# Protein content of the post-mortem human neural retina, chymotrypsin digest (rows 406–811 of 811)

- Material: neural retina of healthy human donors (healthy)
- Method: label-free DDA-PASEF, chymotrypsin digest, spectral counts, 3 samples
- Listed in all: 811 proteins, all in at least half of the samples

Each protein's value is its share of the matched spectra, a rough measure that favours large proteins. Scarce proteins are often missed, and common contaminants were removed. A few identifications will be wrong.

rank	gene	description	amount (ppm)
406	NUDT21	Cleavage and polyadenylation specificity factor subunit 5	560
407	SAP18	Histone deacetylase complex subunit SAP18	560
408	DCTN1	Dynactin subunit 1	560
409	PDCD5	Programmed cell death protein 5	560
410	TBCB	Tubulin-folding cofactor B	560
411	FKBP2	Peptidyl-prolyl cis-trans isomerase FKBP2	550
412	NDUFV2	NADH dehydrogenase [ubiquinone] flavoprotein 2, mitochondrial	550
413	PRDX3	Thioredoxin-dependent peroxide reductase, mitochondrial	550
414	EIF3G	Eukaryotic translation initiation factor 3 subunit G	550
415	NENF	Neudesin	550
416	MYEF2	Myelin expression factor 2	550
417	FIP1L1	Pre-mRNA 3'-end-processing factor FIP1	550
418	CHCHD2	Coiled-coil-helix-coiled-coil-helix domain-containing protein 2	550
419	FKBP3	Peptidyl-prolyl cis-trans isomerase FKBP3	540
420	ATP6V1E1	V-type proton ATPase subunit E 1	540
421	SCG2	Secretogranin-2	540
422	DDAH2	Putative hydrolase DDAH2	540
423	SGTA	Small glutamine-rich tetratricopeptide repeat-containing protein alpha	540
424	CCT4	T-complex protein 1 subunit delta	540
425	CS	Citrate synthase, mitochondrial	540
426	CCAR1	Cell division cycle and apoptosis regulator protein 1	540
427	S100A6	Protein S100-A6	540
428	ADD1	Alpha-adducin	530
429	PSMC4	26S proteasome regulatory subunit 6B	530
430	TRIM28	Transcription intermediary factor 1-beta	530
431	PSIP1	PC4 and SFRS1-interacting protein	520
432	KIAA1217	Sickle tail protein homolog	520
433	RPL27	Large ribosomal subunit protein eL27	520
434	CNRIP1	CB1 cannabinoid receptor-interacting protein 1	520
435	HTRA2	Serine protease HTRA2, mitochondrial	520
436	H2AC6	Histone H2A type 1-C	510
437	GUCA1A	Guanylyl cyclase-activating protein 1	510
438	HP	Haptoglobin	510
439	PNP	Purine nucleoside phosphorylase	510
440	TPM4	Tropomyosin alpha-4 chain	510
441	DNPH1	5-hydroxymethyl-dUMP N-hydrolase	510
442	TMPO	Lamina-associated polypeptide 2, isoform alpha	510
443	UFM1	Ubiquitin-fold modifier 1	500
444	NUDC	Nuclear migration protein nudC	500
445	MYL6	Myosin light polypeptide 6	500
446	NASP	Nuclear autoantigenic sperm protein	500
447	DDX17	Probable ATP-dependent RNA helicase DDX17	500
448	BIN1	Myc box-dependent-interacting protein 1	500
449	TNR	Tenascin-R	500
450	SEM1	26S proteasome complex subunit SEM1	500
451	ATP6V1A	V-type proton ATPase catalytic subunit A	490
452	RPS21	Small ribosomal subunit protein eS21	490
453	ASPH	Aspartyl/asparaginyl beta-hydroxylase	490
454	TRA2B	Transformer-2 protein homolog beta	490
455	CROCC	Rootletin	490
456	TUFM	Elongation factor Tu, mitochondrial	490
457	PHB2	Prohibitin-2	490
458	ACAT1	Acetyl-CoA acetyltransferase, mitochondrial	490
459	PFKM	ATP-dependent 6-phosphofructokinase, muscle type	490
460	HSPB8	Heat shock protein beta-8	480
461	ANK2	Ankyrin-2	480
462	GTF2A1	Transcription initiation factor IIA subunit 1	480
463	SORBS2	Sorbin and SH3 domain-containing protein 2	480
464	SF3B4	Splicing factor 3B subunit 4	480
465	ACTR1A	Alpha-centractin	480
466	SF3A1	Splicing factor 3A subunit 1	470
467	PPP1R7	Protein phosphatase 1 regulatory subunit 7	470
468	SRSF4	Serine/arginine-rich splicing factor 4	470
469	NUCB2	Nucleobindin-2	470
470	PPP3R1	Calcineurin subunit B type 1	460
471	FABP5	Fatty acid-binding protein 5	460
472	SH3GL2	Endophilin-A1	460
473	LAP3	Cytosol aminopeptidase	460
474	EEF1G	Elongation factor 1-gamma	460
475	HDGFL3	Hepatoma-derived growth factor-related protein 3	460
476	CALB2	Calretinin	460
477	HTATSF1	17S U2 SnRNP complex component HTATSF1	460
478	PABPN1	Polyadenylate-binding protein 2	460
479	SF3A2	Splicing factor 3A subunit 2	450
480	AMPH	Amphiphysin	450
481	PFDN5	Prefoldin subunit 5	450
482	SART1	U4/U6.U5 tri-snRNP-associated protein 1	450
483	CKMT1A	Creatine kinase U-type, mitochondrial	450
484	HPX	Hemopexin	450
485	CSNK2B	Casein kinase II subunit beta	440
486	MTDH	Protein LYRIC	440
487	ARPC5L	Actin-related protein 2/3 complex subunit 5-like protein	440
488	SRP9	Signal recognition particle 9 kDa protein	440
489	TPT1	Translationally-controlled tumor protein	440
490	CPPED1	Serine/threonine-protein phosphatase CPPED1	440
491	S100A13	Protein S100-A13	430
492	ATP6V1G1	V-type proton ATPase subunit G 1	430
493	PSMB1	Proteasome subunit beta type-1	430
494	PLEC	Plectin	430
495	DLST	Dihydrolipoyllysine-residue succinyltransferase component of 2-oxoglutarate dehydrogenase complex, mitochondrial	430
496	RBM10	RNA-binding protein 10	430
497	ANP32B	Acidic leucine-rich nuclear phosphoprotein 32 family member B	430
498	SYN1	Synapsin-1	420
499	RAMAC	RNA guanine-N7 methyltransferase activating subunit	420
500	RPA2	Replication protein A 32 kDa subunit	420
501	RTN1	Reticulon-1	420
502	PTBP1	Polypyrimidine tract-binding protein 1	420
503	PSMB4	Proteasome subunit beta type-4	420
504	SF3B2	Splicing factor 3B subunit 2	420
505	LIN7A	Protein lin-7 homolog A	410
506	STOML2	Stomatin-like protein 2, mitochondrial	410
507	SUB1	Activated RNA polymerase II transcriptional coactivator p15	410
508	YBX3	Y-box-binding protein 3	410
509	CDH2	Cadherin-2	410
510	ABHD10	Palmitoyl-protein thioesterase ABHD10, mitochondrial	400
511	RNH1	Ribonuclease inhibitor	400
512	PCYOX1	Prenylcysteine oxidase 1	400
513	TPPP3	Tubulin polymerization-promoting protein family member 3	400
514	GNPDA1	Glucosamine-6-phosphate deaminase 1	400
515	COX5B	Cytochrome c oxidase subunit 5B, mitochondrial	400
516	TUBB4A	Tubulin beta-4A chain	400
517	PPP1R2B	Protein phosphatase inhibitor 2 family member B	400
518	PFDN6	Prefoldin subunit 6	400
519	ARPIN	Arpin	400
520	SEPTIN8	Septin-8	390
521	GANAB	Neutral alpha-glucosidase AB	390
522	TCEAL3	Transcription elongation factor A protein-like 3	390
523	ATOX1	Copper transport protein ATOX1	390
524	GORASP2	Golgi reassembly-stacking protein 2	390
525	FAIM	Fas apoptotic inhibitory molecule 1	390
526	PRDX4	Peroxiredoxin-4	390
527	NDUFS6	NADH dehydrogenase [ubiquinone] iron-sulfur protein 6, mitochondrial	390
528	NES	Nestin	390
529	CACYBP	Calcyclin-binding protein	390
530	HAGH	Hydroxyacylglutathione hydrolase, mitochondrial	390
531	TSSC4	U5 small nuclear ribonucleoprotein TSSC4	380
532	ERLIN2	Erlin-2	380
533	COPS8	COP9 signalosome complex subunit 8	380
534	CD2BP2	CD2 antigen cytoplasmic tail-binding protein 2	380
535	SELENBP1	Methanethiol oxidase	380
536	GRIPAP1	GRIP1-associated protein 1	380
537	FKBP4	Peptidyl-prolyl cis-trans isomerase FKBP4	380
538	IMMT	MICOS complex subunit MIC60	380
539	UBE2V1	Ubiquitin-conjugating enzyme E2 variant 1	380
540	ACIN1	Apoptotic chromatin condensation inducer in the nucleus	380
541	PHYHIPL	Phytanoyl-CoA hydroxylase-interacting protein-like	370
542	DHX9	ATP-dependent RNA helicase A	370
543	SERBP1	SERPINE1 mRNA-binding protein 1	370
544	PSMD4	26S proteasome non-ATPase regulatory subunit 4	370
545	STX7	Syntaxin-7	370
546	DPY30	Protein dpy-30 homolog	370
547	SERPINB1	Leukocyte elastase inhibitor	370
548	SEC31A	Protein transport protein Sec31A	370
549	NUP62	Nuclear pore glycoprotein p62	370
550	ZYX	Zyxin	360
551	GAA	Lysosomal alpha-glucosidase	360
552	RAB1A	Ras-related protein Rab-1A	360
553	LANCL1	Glutathione S-transferase LANCL1	360
554	SEPTIN7	Septin-7	360
555	PAFAH1B3	Platelet-activating factor acetylhydrolase IB subunit alpha1	360
556	PGLS	6-phosphogluconolactonase	360
557	DCTN3	Dynactin subunit 3	360
558	AAK1	AP2-associated protein kinase 1	360
559	PGRMC1	Membrane-associated progesterone receptor component 1	360
560	NEFH	Neurofilament heavy polypeptide	350
561	NGFR	Tumor necrosis factor receptor superfamily member 16	350
562	YWHAH	14-3-3 protein eta	350
563	PQBP1	Polyglutamine-binding protein 1	350
564	HSPA9	Stress-70 protein, mitochondrial	350
565	CRYZ	Quinone oxidoreductase	350
566	CHMP1B	Charged multivesicular body protein 1b	350
567	PSMA3	Proteasome subunit alpha type-3	350
568	PDIA6	Protein disulfide-isomerase A6	350
569	MSI2	RNA-binding protein Musashi homolog 2	350
570	SNRPA1	U2 small nuclear ribonucleoprotein A'	350
571	NDUFA2	NADH dehydrogenase [ubiquinone] 1 alpha subcomplex subunit 2	350
572	LIMA1	LIM domain and actin-binding protein 1	350
573	ADH5	Alcohol dehydrogenase class-3	350
574	UBA1	Ubiquitin-like modifier-activating enzyme 1	350
575	HPCA	Neuron-specific calcium-binding protein hippocalcin	340
576	RPS25	Small ribosomal subunit protein eS25	340
577	CPLX4	Complexin-4	340
578	LSM3	U6 snRNA-associated Sm-like protein LSm3	340
579	CFL2	Cofilin-2	340
580	COTL1	Coactosin-like protein	340
581	RPS28	Small ribosomal subunit protein eS28	340
582	SPAG7	Sperm-associated antigen 7	340
583	RPS17	Small ribosomal subunit protein eS17	340
584	PGM1	Phosphoglucomutase-1	340
585	ACTA1	Actin, alpha skeletal muscle	330
586	NIPSNAP1	Protein NipSnap homolog 1	330
587	LSM5	U6 snRNA-associated Sm-like protein LSm5	330
588	TMSB10	Thymosin beta-10	330
589	PDLIM5	PDZ and LIM domain protein 5	330
590	NME2	Nucleoside diphosphate kinase B	330
591	H1-0	Histone H1.0	330
592	UQCRFS1	Cytochrome b-c1 complex subunit Rieske, mitochondrial	330
593	PRKRA	Interferon-inducible double-stranded RNA-dependent protein kinase activator A	320
594	TARDBP	TAR DNA-binding protein 43	320
595	DDX5	Probable ATP-dependent RNA helicase DDX5	320
596	PDLIM3	PDZ and LIM domain protein 3	320
597	IGKC	Immunoglobulin kappa constant	320
598	CSTB	Cystatin-B	310
599	EZR	Ezrin	310
600	NRCAM	Neuronal cell adhesion molecule	310
601	PPP2CA	Serine/threonine-protein phosphatase 2A catalytic subunit alpha isoform	310
602	EIF1	Eukaryotic translation initiation factor 1	310
603	PDE6H	Retinal cone rhodopsin-sensitive cGMP 3',5'-cyclic phosphodiesterase subunit gamma	310
604	DIABLO	Diablo IAP-binding mitochondrial protein	310
605	MCRIP1	Mapk-regulated corepressor-interacting protein 1	310
606	HNRNPF	Heterogeneous nuclear ribonucleoprotein F	310
607	LGALSL	Galectin-related protein	310
608	COBLL1	Cordon-bleu protein-like 1	310
609	P0DOX5	Immunoglobulin gamma-1 heavy chain	300
610	PGD	6-phosphogluconate dehydrogenase, decarboxylating	300
611	NUDT5	ADP-sugar pyrophosphatase	300
612	XRCC6	X-ray repair cross-complementing protein 6	300
613	G3BP1	Ras GTPase-activating protein-binding protein 1	300
614	NDUFA3	NADH dehydrogenase [ubiquinone] 1 alpha subcomplex subunit 3	300
615	RPL35	Large ribosomal subunit protein uL29	300
616	PHAX	Phosphorylated adapter RNA export protein	300
617	CRIP2	Cysteine-rich protein 2	300
618	HCFC1	Host cell factor 1	300
619	MAPRE1	Microtubule-associated protein RP/EB family member 1	290
620	EPB41	Protein 4.1	290
621	PSMB7	Proteasome subunit beta type-7	290
622	DYNC1LI1	Cytoplasmic dynein 1 light intermediate chain 1	290
623	ITSN1	Intersectin-1	290
624	HGS	Hepatocyte growth factor-regulated tyrosine kinase substrate	290
625	CCT7	T-complex protein 1 subunit eta	290
626	FBXO2	F-box only protein 2	290
627	CPSF6	Cleavage and polyadenylation specificity factor subunit 6	290
628	EPS15L1	Epidermal growth factor receptor substrate 15-like 1	290
629	DAZAP2	DAZ-associated protein 2	290
630	PCSK1N	ProSAAS	290
631	MICOS13	MICOS complex subunit MIC13	290
632	WASF3	Actin-binding protein WASF3	290
633	SON	Protein SON	290
634	PAFAH1B1	Platelet-activating factor acetylhydrolase IB subunit beta	290
635	AKR7A2	Aflatoxin B1 aldehyde reductase member 2	290
636	RPL31	Large ribosomal subunit protein eL31	280
637	RBBP4	Histone-binding protein RBBP4	280
638	ALYREF	THO complex subunit 4	280
639	CSNK2A1	Casein kinase II subunit alpha	280
640	ABI1	Abl interactor 1	280
641	RAB3B	Ras-related protein Rab-3B	280
642	SF3B5	Splicing factor 3B subunit 5	280
643	PCBP4	Poly(rC)-binding protein 4	280
644	SUMO1	Small ubiquitin-related modifier 1	280
645	TJP2	Tight junction protein 2	280
646	P4HB	Protein disulfide-isomerase	270
647	MTSS2	Protein MTSS 2	270
648	PPT1	Palmitoyl-protein thioesterase 1	270
649	CZIB	CXXC motif containing zinc binding protein	270
650	S100B	Protein S100-B	260
651	SF1	Splicing factor 1	260
652	CWC15	Spliceosome-associated protein CWC15 homolog	260
653	CHMP2A	Charged multivesicular body protein 2a	260
654	FGA	Fibrinogen alpha chain	260
655	NAPG	Gamma-soluble NSF attachment protein	260
656	GSTM3	Glutathione S-transferase Mu 3	260
657	IDH3A	Isocitrate dehydrogenase [NAD] subunit alpha, mitochondrial	260
658	APLP2	Amyloid beta precursor like protein 2	260
659	OTUB1	Ubiquitin thioesterase OTUB1	260
660	CDKN1B	Cyclin-dependent kinase inhibitor 1B	260
661	COPZ1	Coatomer subunit zeta-1	260
662	SNAP29	Synaptosomal-associated protein 29	260
663	NDUFA4	Cytochrome c oxidase subunit NDUFA4	260
664	SNX3	Sorting nexin-3	250
665	FIS1	Mitochondrial fission 1 protein	250
666	RPL6	Large ribosomal subunit protein eL6	250
667	LGALS3	Galectin-3	250
668	IDH1	Isocitrate dehydrogenase [NADP] cytoplasmic	250
669	RPL38	Large ribosomal subunit protein eL38	250
670	ARFIP1	Arfaptin-1	250
671	KHDRBS3	KH domain-containing, RNA-binding, signal transduction-associated protein 3	250
672	RPL7	Large ribosomal subunit protein uL30	250
673	CYCS	Cytochrome c	250
674	MAGOHB	Protein mago nashi homolog 2	250
675	SH3BGRL3	SH3 domain-binding glutamic acid-rich-like protein 3	250
676	SNW1	SNW domain-containing protein 1	250
677	GSR	Glutathione reductase, mitochondrial	240
678	DPYSL4	Dihydropyrimidinase-related protein 4	240
679	G6PD	Glucose-6-phosphate 1-dehydrogenase	240
680	PSMC1	26S proteasome regulatory subunit 4	240
681	RPRD1B	Regulation of nuclear pre-mRNA domain-containing protein 1B	240
682	TULP1	Tubby-related protein 1	240
683	PPP2R1A	Serine/threonine-protein phosphatase 2A 65 kDa regulatory subunit A alpha isoform	240
684	HNRNPUL2	Heterogeneous nuclear ribonucleoprotein U-like protein 2	240
685	NUTF2	Nuclear transport factor 2	240
686	TSNAX	Translin-associated protein X	240
687	TXN2	Thioredoxin, mitochondrial	240
688	RNPS1	RNA-binding protein with serine-rich domain 1	240
689	SLTM	SAFB-like transcription modulator	240
690	CDK5RAP3	CDK5 regulatory subunit-associated protein 3	240
691	CHMP5	Charged multivesicular body protein 5	240
692	RPL5	Large ribosomal subunit protein uL18	240
693	CTNNBIP1	Beta-catenin-interacting protein 1	240
694	MFF	Mitochondrial fission factor	240
695	PRPF40A	Pre-mRNA-processing factor 40 homolog A	240
696	CUTA	Protein CutA	240
697	VAPA	Vesicle-associated membrane protein-associated protein A	240
698	NDUFA7	NADH dehydrogenase [ubiquinone] 1 alpha subcomplex subunit 7	240
699	PCBP3	Poly(rC)-binding protein 3	240
700	EIF3J	Eukaryotic translation initiation factor 3 subunit J	240
701	U2AF1	Splicing factor U2AF 35 kDa subunit	240
702	PRKAR2B	cAMP-dependent protein kinase type II-beta regulatory subunit	240
703	TRA2A	Transformer-2 protein homolog alpha	240
704	DYNLRB1	Dynein light chain roadblock-type 1	240
705	PSMB5	Proteasome subunit beta type-5	240
706	UNC119	Protein unc-119 homolog A	240
707	PACSIN2	Protein kinase C and casein kinase substrate in neurons protein 2	240
708	GSTO1	Glutathione S-transferase omega-1	230
709	CDC5L	Cell division cycle 5-like protein	230
710	MACROH2A1	Core histone macro-H2A.1	230
711	GNB2	Guanine nucleotide-binding protein G(I)/G(S)/G(T) subunit beta-2	230
712	PYGB	Glycogen phosphorylase, brain form	230
713	FHL1	Four and a half LIM domains protein 1	230
714	CRTC1	CREB-regulated transcription coactivator 1	230
715	H2AZ1	Histone H2A.Z	230
716	BCAS2	Pre-mRNA-splicing factor SPF27	230
717	RPL22	Large ribosomal subunit protein eL22	230
718	TXNDC12	Thioredoxin domain-containing protein 12	230
719	UCHL1	Ubiquitin carboxyl-terminal hydrolase isozyme L1	210
720	EIF1AY	Eukaryotic translation initiation factor 1A, Y-chromosomal	210
721	ASRGL1	Isoaspartyl peptidase/L-asparaginase	210
722	PPP1R8	Nuclear inhibitor of protein phosphatase 1	210
723	UBXN1	UBX domain-containing protein 1	210
724	CRYL1	Lambda-crystallin homolog	200
725	CCT8	T-complex protein 1 subunit theta	200
726	PA2G4	Proliferation-associated protein 2G4	200
727	DHRS11	Dehydrogenase/reductase SDR family member 11	200
728	CAPZB	F-actin-capping protein subunit beta	200
729	DDX39B	Spliceosome RNA helicase DDX39B	200
730	OXCT1	Succinyl-CoA:3-ketoacid coenzyme A transferase 1, mitochondrial	200
731	NDUFA8	NADH dehydrogenase [ubiquinone] 1 alpha subcomplex subunit 8	200
732	LBHD1	LBH domain-containing protein 1	200
733	SLC12A5	Solute carrier family 12 member 5	200
734	PYM1	Partner of Y14 and mago	200
735	NDUFB10	NADH dehydrogenase [ubiquinone] 1 beta subcomplex subunit 10	200
736	CNPY3	Protein canopy homolog 3	200
737	IK	Protein Red	200
738	BACC1	BPTF-associated chromatin complex component 1	200
739	CPLX2	Complexin-2	200
740	VBP1	Prefoldin subunit 3	200
741	RPL23A	Large ribosomal subunit protein uL23	200
742	CETN2	Centrin-2	200
743	CCS	Copper chaperone for superoxide dismutase	200
744	HNRNPR	Heterogeneous nuclear ribonucleoprotein R	200
745	REEP6	Receptor expression-enhancing protein 6	190
746	TPD52L2	Tumor protein D54	190
747	HDDC3	Guanosine-3',5'-bis(diphosphate) 3'-pyrophosphohydrolase MESH1	190
748	PBXIP1	Pre-B-cell leukemia transcription factor-interacting protein 1	190
749	NOLC1	Nucleolar and coiled-body phosphoprotein 1	190
750	CREB1	Cyclic AMP-responsive element-binding protein 1	190
751	DBNL	Drebrin-like protein	190
752	ACP1	Low molecular weight phosphotyrosine protein phosphatase	190
753	ADIRF	Adipogenesis regulatory factor	190
754	HPRT1	Hypoxanthine-guanine phosphoribosyltransferase	190
755	PRCC	Proline-rich protein PRCC	190
756	MESD	LRP chaperone MESD	190
757	SERPINA3	Alpha-1-antichymotrypsin	190
758	AXDND1	Axonemal dynein light chain domain-containing protein 1	190
759	PSMD12	26S proteasome non-ATPase regulatory subunit 12	190
760	HADH	Hydroxyacyl-coenzyme A dehydrogenase, mitochondrial	190
761	PTPRZ1	Receptor-type tyrosine-protein phosphatase zeta	190
762	PUF60	Poly(U)-binding-splicing factor PUF60	180
763	PITPNA	Phosphatidylinositol transfer protein alpha isoform	180
764	ESPN	Espin	180
765	AMER2	APC membrane recruitment protein 2	180
766	DNAJB2	DnaJ homolog subfamily B member 2	180
767	TPP1	Tripeptidyl-peptidase 1	180
768	NDUFS5	NADH dehydrogenase [ubiquinone] iron-sulfur protein 5	180
769	CTNNB1	Catenin beta-1	180
770	MXRA7	Matrix-remodeling-associated protein 7	180
771	CRX	Cone-rod homeobox protein	180
772	MAPRE2	Microtubule-associated protein RP/EB family member 2	180
773	DNAJB11	DnaJ homolog subfamily B member 11	160
774	OXR1	Oxidation resistance protein 1	160
775	APOA1	Apolipoprotein A-I	160
776	SF3A3	Splicing factor 3A subunit 3	160
777	NDRG2	Protein NDRG2	160
778	PSMD3	26S proteasome non-ATPase regulatory subunit 3	160
779	LYPLA1	Acyl-protein thioesterase 1	160
780	RPL3	Large ribosomal subunit protein uL3	160
781	DBN1	Drebrin	160
782	SCP2	Sterol carrier protein 2	160
783	MPP2	MAGUK p55 subfamily member 2	160
784	TXNL1	Thioredoxin-like protein 1	160
785	SNRPD1	Small nuclear ribonucleoprotein Sm D1	160
786	MYL9	Myosin regulatory light polypeptide 9	160
787	NOL3	Nucleolar protein 3	150
788	SRRM1	Serine/arginine repetitive matrix protein 1	150
789	RBM4B	RNA-binding protein 4B	150
790	SLIRP	SRA stem-loop-interacting RNA-binding protein, mitochondrial	150
791	DFFA	DNA fragmentation factor subunit alpha	150
792	LSM2	U6 snRNA-associated Sm-like protein LSm2	150
793	RABEP1	Rab GTPase-binding effector protein 1	140
794	BAG3	BAG family molecular chaperone regulator 3	140
795	UQCRC1	Cytochrome b-c1 complex subunit 1, mitochondrial	140
796	DMTN	Dematin	140
797	COPS7A	COP9 signalosome complex subunit 7a	140
798	VSNL1	Visinin-like protein 1	140
799	DYNC1H1	Cytoplasmic dynein 1 heavy chain 1	140
800	CCT3	T-complex protein 1 subunit gamma	140
801	TAX1BP3	Tax1-binding protein 3	140
802	PTGES2	Prostaglandin E synthase 2	140
803	ETFA	Electron transfer flavoprotein subunit alpha, mitochondrial	140
804	SRRM2	Serine/arginine repetitive matrix protein 2	140
805	PDHA1	Pyruvate dehydrogenase E1 component subunit alpha, somatic form, mitochondrial	130
806	COX7A2L	Cytochrome c oxidase subunit 7A2-like, mitochondrial	130
807	CTNND2	Catenin delta-2	130
808	PPCS	Phosphopantothenate--cysteine ligase	130
809	LEO1	RNA polymerase-associated protein LEO1	130
810	UBLCP1	Ubiquitin-like domain-containing CTD phosphatase 1	130
811	TSTD1	Thiosulfate:glutathione sulfurtransferase	130